## Mus musculus Cyp2c29 – Cytochrome P450 2C29

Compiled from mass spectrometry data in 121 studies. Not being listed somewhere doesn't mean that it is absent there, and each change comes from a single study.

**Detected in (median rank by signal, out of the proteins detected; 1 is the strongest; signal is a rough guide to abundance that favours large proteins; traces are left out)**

liver [#230 of 4300 (90 studies, middle half 140 to 380)]
hepatocytes [#220 of 3600 (6 studies, 56 to 630)]
primary hepatocytes [#390 of 4900 (2 studies, 380 to 400)]
liver-recruited macrophages [#1100 of 4600 (1 study)]
gastric epithelial cells [#1500 of 4400 (1 study)]
intestinal organoids [#1600 of 4600 (3 studies, 990 to 2200)]
stomach [#3200 of 7700 (1 study)]
epididymal white adipose tissue [#3500 of 5900 (2 studies, 2600 to 4300)]
subcutaneous adipose tissue [#4600 of 8700 (1 study)]
visceral adipose tissue [#5300 of 8700 (1 study)]

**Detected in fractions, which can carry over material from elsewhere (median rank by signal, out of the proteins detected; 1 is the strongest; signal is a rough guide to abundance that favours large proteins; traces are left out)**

liver, extracellular matrix [#57 of 2800 (1 study)]
primary hepatocytes, insoluble fraction [#71 of 2200 (1 study)]
liver, nuclear extract [#150 of 6500 (1 study)]
liver, cytoplasm [#200 of 6600 (1 study)]
liver, post-nuclear supernatant [#150 of 3800 (1 study)]
liver, mitochondria [#160 of 1600 (7 studies, 50 to 280)]
liver, nucleus [#350 of 2800 (1 study)]
blood plasma, extracellular vesicles [#290 of 1500 (1 study)]
liver, extracellular vesicles [#330 of 1400 (1 study)]
liver, membranes [#650 of 3500 (1 study)]
liver, pericentric heterochromatin [#540 of 2100 (1 study)]
intestinal organoids, mitochondria [#720 of 2700 (1 study)]

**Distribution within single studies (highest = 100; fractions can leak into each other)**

liver 100, brain 11, kidney 9

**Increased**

hymeglusin vs untreated control, in mouse small intestinal organoids grown in culture: 3.2× (n=3)
differentiated enterocyte-like state (Wnt inhibition with IWP-2) vs crypt-like state (Wnt stimulation with CHIR99021), in mini-gut organoids grown from mouse Lgr5+ intestinal stem cells in Matrigel: 8.1× (n=3)
differentiated (Wnt inhibition, IWP-2) vs crypt-like (Wnt stimulation, CHIR99021), in mini-gut organoids grown in Matrigel from mouse Lgr5+ intestinal stem cells: 8× (n=3)
NPLC0393 vs no NPLC0393, both with CCl4, in liver of male C57BL/6 mice: 1.6× (n=3)
4 weeks vs 1 week of age, in liver of C57BL/6J mice: 120× (n=10)
p62 T352A knock-in vs p62 wild type, both with hepatocyte Atg7 knockout, in cytoplasmic fraction of livers from 3-month-old C57BL/6 mice: 4.1×
24 h 2D culture of primary hepatocytes vs whole liver, in primary hepatocytes isolated from liver of adult male C57BL/6NTac mice and 2D-cultured vs liver of adult male C57BL/6NTac mice: 2.3× (n=8)

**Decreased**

4-OHT-induced Cdk8 deletion (Cdk8/19 knockout) vs ethanol vehicle, in small intestinal organoids from VillinCreER T2 Cdk8 flox/flox Cdk19 knockout mice: 2.2× (n=3)
DEN-induced tumor vs saline-treated liver, in mitochondria isolated from liver of adult C3H/HeJ mice: 15× (n=8)
DEN-induced tumor vs nontumor tissue of DEN-treated mice, in mitochondria isolated from liver of adult C3H/HeJ mice: 9.9× (n=9)
hepatocyte-specific HyD-LIR-Venus expression (Alb-Cre) vs HyD-LIR flox/flox control without Cre, in livers of 5-week-old HyD-LIR flox/flox mice: 6.1×
Apc/Smad4 intestinal cancer cachexia vs wild-type littermates, females, in liver of C57BL/6N-background mice: 1.6× (n=2)
Apc/Smad4 intestinal cancer cachexia vs wild-type littermates, males, in liver of C57BL/6N-background mice: 2.4× (n=2)
SEKI melanoma xenograft cachexia vs tumour-free controls, females, in liver of BALB/c nude mice: 1.6× (n=2)
SEKI melanoma xenograft cachexia vs tumour-free controls, males, in liver of BALB/c nude mice: 1.7× (n=2)
CDAHFD vs regular chow, in liver of mice: 4.6× (n=6)
CCl4 vs olive oil control, in liver of male C57BL/6 mice: 2.5× (n=3)
MYC-driven hepatocellular carcinoma (MYC on) vs normal liver (MYC off), in liver of LAP-tTA/tetO-MYC mice: 3.3× (n=9)
NRF1 knockout vs control, in liver of adult C57BL/6 mice: 3.7× (n=12)
high-fat diet vs normal chow diet, in liver of adult male C57BL/6J mice: 2.8× (n=2)
hepatocyte Tsc1 knockout with RagA GTP vs wild type, in livers of adult female mice after 24 h fasting: 1.8× (n=4)
advanced NASH (fibrotic) vs normal, in liver of mice: 5.5× (n=8)
high-fat diet vs regular chow diet, 3 months, in liver of Ldlr-deficient mice: 2.2× (n=6)
high-fat diet vs regular chow diet, 6 months, in liver of Ldlr-deficient mice: 2.3× (n=6)
liver-specific Lonp1 knockout vs wild type, in liver of mice: 3.6× (n=3)
hepatocyte-specific Atg7 knockout vs control, in cytoplasmic fraction of livers from 3-month-old C57BL/6 mice: 4.6×
C26 tumour-bearing cachexia vs PBS control, both vehicle-treated, in liver of adult male CD2F1 mice: 2.8× (n=4)
long-acting glucagon analogue vs vehicle, chow diet, in liver of mice: 3.1× (n=4)
high-fat diet vs chow diet, vehicle-treated, in liver of mice: 3.5× (n=4)
with gut microbiota vs germ-free, both fed borage oil diet, in liver of mice: 1.7× (n=5)
high-fat diet vs normal chow diet, in liver of mice: 2.9× (n=8)

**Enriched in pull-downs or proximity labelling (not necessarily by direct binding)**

anti-CerS2 immunoprecipitation from wild-type vs CerS2-null liver, in anti-CerS2 immunoprecipitates from liver of mice: 6.6× (n=9)
anti-Z-AAT immunoprecipitation in PiZ mice vs in wild-type mice, in anti-human alpha-1 antitrypsin immunoprecipitates from livers of male C57BL/6J mice: 3× (n=4)
anti-p62/SQSTM1 immunoprecipitation in PiZ mice vs in PiZ mice lacking p62/SQSTM1, in anti-p62/SQSTM1 immunoprecipitates from livers of male C57BL/6J mice: quantified only in p62 IP PiZ (n=4)

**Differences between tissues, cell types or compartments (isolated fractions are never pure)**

kidney vs liver, in Mus musculus ribosomes: quantified only in Liver (n=4)
kidney vs liver, ZT7, in Mus musculus nuclear extract: quantified only in Liver ZT7 (n=3)
kidney vs liver, ZT10, in Mus musculus nuclear extract: 440× lower (n=3)
lobule layer 8 vs lobule layer 1, in hepatocytes sorted by CD73 and E-cadherin from mouse liver: 38× lower (n=5)
liver vs kidney, in Mus musculus: 2.2× higher (n=4)
liver vs brain, in Mus musculus: 9.5× higher (n=2)
liver vs brain, in Mus musculus: 9× higher (n=2)